**EMD, Emerin in Equus caballus**

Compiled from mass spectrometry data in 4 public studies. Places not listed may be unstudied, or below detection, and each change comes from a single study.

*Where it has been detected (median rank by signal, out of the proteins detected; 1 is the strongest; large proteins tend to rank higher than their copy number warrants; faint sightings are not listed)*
superficial digital flexor tendon | no. 600 of 4600 (1 study)
deep digital flexor tendon | no. 570 of 3900 (1 study)
common digital extensor tendon | no. 620 of 3800 (1 study)
myofibroblasts | no. 1100 of 3200 (1 study)
left ventricle | no. 1600 of 4500 (1 study)
right atrium | no. 1700 of 4800 (1 study)
right ventricle | no. 1700 of 4600 (1 study)
left atrium | no. 1700 of 4500 (1 study)
articular cartilage | no. 1800 of 3000 (1 study)